ESF1, Pre-rRNA-processing protein ESF1 in Saccharomyces cerevisiae

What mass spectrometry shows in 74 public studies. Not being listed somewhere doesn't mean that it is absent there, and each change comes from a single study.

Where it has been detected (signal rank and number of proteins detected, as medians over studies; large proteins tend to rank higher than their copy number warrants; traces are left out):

* cultured cells — no. 1200 of 3400 (62 studies, middle half 910 to 1600)

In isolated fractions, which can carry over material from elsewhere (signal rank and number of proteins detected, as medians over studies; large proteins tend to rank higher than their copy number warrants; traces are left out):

* cultured cells, chromatin — no. 410 of 4300 (2 studies, 330 to 490)
* cultured cells, nucleus — no. 410 of 3400 (1 study)
* cultured cells, 78,000 g pellet — no. 450 of 2800 (1 study)
* cultured cells, ER membranes, Rtn1 immunoisolation — no. 380 of 1600 (1 study)
* cultured cells, 24,000 g pellet — no. 610 of 3400 (1 study)
* cultured cells, crude membranes — no. 630 of 3500 (1 study)
* cultured cells, insoluble fraction — no. 660 of 3300 (1 study)
* cultured cells, 12,000 g pellet — no. 900 of 3600 (1 study)

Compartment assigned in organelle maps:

* nucleus — yeast cells

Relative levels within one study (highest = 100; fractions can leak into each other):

* fractions of cultured cells: ER membranes, Rtn1 immunoisolation 100, crude membranes 38, whole 29, carbonate-washed membranes 21
* fractions of cultured cells: 30 kDa filter retentate 100, 50 kDa filter retentate 88, 100 kDa filter retentate 42
* fractions of cultured cells: 78,000 g pellet 100, 24,000 g pellet 83, 12,000 g pellet 57, cytosol 53, down to 3,000 g pellet 33

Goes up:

* Saccharomyces cerevisiae chemostat cultures at dilution rate 0.2 per hour; nitrogen limitation (C/N 30) vs carbon limitation: 1.8x (n=2)
* Saccharomyces cerevisiae chemostat cultures at dilution rate 0.2 per hour; nitrogen limitation (C/N 50) vs carbon limitation: 2x (n=2)
* Saccharomyces cerevisiae cells; 2 h recovery vs YPE growth, wild type: 1.8x (n=3)
* Saccharomyces cerevisiae BY4741 yeast cells; spe1 deletion vs wild type, both under 6 h nitrogen starvation: 1.5x (n=4)

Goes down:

* wild-type Saccharomyces cerevisiae cells grown in SCD medium; tunicamycin (4 h) vs untreated: 1.9x (n=4)
* wild-type Saccharomyces cerevisiae cells grown in SCD medium; rpn4 deletion vs wild type, both untreated: 1.6x (n=4)
* wild-type Saccharomyces cerevisiae cells grown in SCD medium; tunicamycin (4 h) vs untreated, in rpn4 deletion cells: 1.6x (n=4)
* glucose-limited chemostat cultures of Saccharomyces cerevisiae CEN.PK113-7D; two-compartment scale-down system with glucose gradients vs single well-mixed chemostat: 3.8x (n=18)
* chromatin fraction of alpha-factor G1-arrested Saccharomyces cerevisiae cells; Zeocin vs untreated, in wild-type cells: 1.5x (n=3)
* whole-cell homogenate of Saccharomyces cerevisiae (strain SSY122) cells grown in SCD medium; 2 ug/ml tunicamycin (3 h) vs untreated: 1.6x (n=3)
* Saccharomyces cerevisiae cells; ethanol vs glucose as carbon source, wild type: 2.1x (n=4)

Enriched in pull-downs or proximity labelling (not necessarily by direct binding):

* pull-downs with DNA baits from soluble protein extracts of wild-type Saccharomyces cerevisiae cells; telomeric DNA bait vs control DNA bait pull-down: 3.6x (n=4)
* TAP-tag purifications from Saccharomyces cerevisiae cells vs total protein extract of Saccharomyces cerevisiae cells; Lsm1-TAP pull-down vs total extract: quantified only in Lsm1 pull-down (n=3)
* Saccharomyces cerevisiae eIF2A-TAP strain with catalytic-dead Xrn1 (D206A), grown in YPGlu medium; eIF2A-TAP pull-down vs total lysate input: 14x (n=6)

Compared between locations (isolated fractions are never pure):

* high-speed sedimentation fractions of cross-linked lysate of Saccharomyces cerevisiae cells expressing Myc-tagged Tpk3; pellet vs supernatant fraction, unstressed: 3.1x higher (n=3)
* Saccharomyces cerevisiae cells expressing Elo3 bait grown in SCD complete medium; Elo3-isolated ER membranes vs whole cell lysate: 3.3x lower (n=3)
* Saccharomyces cerevisiae cells expressing Rtn1 bait grown in SCD complete medium; Rtn1-isolated ER membranes vs whole cell lysate: 2.8x lower (n=3)

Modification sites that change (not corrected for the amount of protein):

* S223 phosphorylation (Q06344): Saccharomyces cerevisiae cells grown in SD medium; heat shock vs exponential growth, both untreated: 3.1x higher (n=3)
* S223 phosphorylation (Q06344): Saccharomyces cerevisiae BY4741 cells; starvation vs exponential growth: 3.3x lower (n=2)
* S225 phosphorylation (Q06344): Saccharomyces cerevisiae cells grown in synthetic dextrose complete medium; rapamycin for 1 h vs untreated, in npr1 deletion cells: 2.6x lower (n=3)
* S225 phosphorylation (Q06344): Saccharomyces cerevisiae cells grown in SD medium; heat shock vs exponential growth, both untreated: 1.8x higher (n=3)
* S225 phosphorylation (Q06344): Saccharomyces cerevisiae wild-type cells grown in synthetic dextrose complete medium; nitrogen starvation vs exponential growth, wild type: 2.5x lower (n=6)
* S225 phosphorylation (Q06344): Saccharomyces cerevisiae BY4741 cells; starvation vs exponential growth: 4.6x lower (n=2)
* S367 phosphorylation (Q06344): Saccharomyces cerevisiae cells grown in synthetic dextrose complete medium; rapamycin for 1 h vs untreated, in npr1 deletion cells: 37x lower (n=3)
* S367 phosphorylation (Q06344): Saccharomyces cerevisiae BY4741 cells; starvation vs exponential growth: 9.8x lower (n=2)
* S369 phosphorylation (Q06344): Saccharomyces cerevisiae cells grown in SD medium; 8 days of starvation vs exponential growth, both untreated: 8x higher (n=3)
* S372 phosphorylation (Q06344): Saccharomyces cerevisiae cells grown in SD medium; 8 days of starvation vs exponential growth, both untreated: quantified only in day 8 untreated (n=3)
* S86 phosphorylation (Q06344): Saccharomyces cerevisiae BY4741 cells; starvation vs exponential growth: 2.3x lower (n=2)
* T432 phosphorylation (Q06344): Saccharomyces cerevisiae cells grown in synthetic dextrose complete medium; rapamycin for 1 h vs untreated, in npr1 deletion cells: 1.5x lower (n=3)
* T432 phosphorylation (Q06344): Saccharomyces cerevisiae wild-type cells grown in synthetic dextrose complete medium; nitrogen starvation vs exponential growth, wild type: 1.7x lower (n=6)